# ECM30, Protein ECM30 in Saccharomyces cerevisiae

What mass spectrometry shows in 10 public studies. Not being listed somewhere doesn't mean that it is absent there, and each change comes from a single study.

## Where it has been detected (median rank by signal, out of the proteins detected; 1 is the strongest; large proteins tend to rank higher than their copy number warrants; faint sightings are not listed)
* cultured cells	#2600 of 3900 (2 studies, 2600 to 2700)

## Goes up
* tunicamycin (4 h) vs untreated [wild-type Saccharomyces cerevisiae cells grown in SCD medium]: 2.6× (n=4)
* tunicamycin (2 h) vs untreated [wild-type Saccharomyces cerevisiae cells grown in SCD medium]: 2.3× (n=4)
* tunicamycin (4 h) vs untreated, in rpn4 deletion cells [wild-type Saccharomyces cerevisiae cells grown in SCD medium]: 1.9× (n=4)
* ethanol vs glucose as carbon source, wild type [Saccharomyces cerevisiae cells]: 1.9× (n=4)

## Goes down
* pho81 deletion vs wild type, both under phosphate starvation [Saccharomyces cerevisiae W303-derived yeast cells]: 1.8× (n=3)

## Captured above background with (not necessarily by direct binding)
* HA-PUB1 WT pull-down vs background control pull-down [anti-HA pull-downs from Saccharomyces cerevisiae cell lysates]: 3.5× (n=5)
* HA-PUB1 mutant N pull-down vs background control pull-down [anti-HA pull-downs from Saccharomyces cerevisiae cell lysates]: 2.7× (n=5)

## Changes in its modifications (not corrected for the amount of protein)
* S1053 phosphorylation (Q06673): nitrogen starvation vs exponential growth, wild type [Saccharomyces cerevisiae wild-type cells grown in synthetic dextrose complete medium]: 1.8× lower (n=6)
* S1054 phosphorylation (Q06673): nitrogen starvation vs exponential growth, wild type [Saccharomyces cerevisiae wild-type cells grown in synthetic dextrose complete medium]: 1.9× higher (n=6)
* S1056 phosphorylation (Q06673): rapamycin for 1 h vs untreated, in npr1 deletion cells [Saccharomyces cerevisiae cells grown in synthetic dextrose complete medium]: 1.7× higher (n=3)
* S1105 phosphorylation (Q06673): rapamycin for 1 h vs untreated, in npr1 deletion cells [Saccharomyces cerevisiae cells grown in synthetic dextrose complete medium]: 1.6× lower (n=3)
* S1106 phosphorylation (Q06673): nitrogen starvation vs exponential growth, wild type [Saccharomyces cerevisiae wild-type cells grown in synthetic dextrose complete medium]: 2.2× higher (n=6)
* S1106 phosphorylation (Q06673): starvation vs exponential growth [Saccharomyces cerevisiae BY4741 cells]: 5.1× higher (n=2)
* S1120 phosphorylation (Q06673): nitrogen starvation vs exponential growth, wild type [Saccharomyces cerevisiae wild-type cells grown in synthetic dextrose complete medium]: 1.7× higher (n=6)
* S504 phosphorylation (Q06673): rapamycin for 1 h vs untreated, in npr1 deletion cells [Saccharomyces cerevisiae cells grown in synthetic dextrose complete medium]: 1.9× higher (n=3)
* S635 phosphorylation (Q06673): starvation vs exponential growth [Saccharomyces cerevisiae BY4741 cells]: 16× higher (n=2)
* T1069 phosphorylation (Q06673): 8 days of starvation vs exponential growth, both untreated [Saccharomyces cerevisiae cells grown in SD medium]: quantified only in day 8 untreated (n=3)
* T1069 phosphorylation (Q06673): nitrogen starvation vs exponential growth, wild type [Saccharomyces cerevisiae wild-type cells grown in synthetic dextrose complete medium]: 3.9× lower (n=6)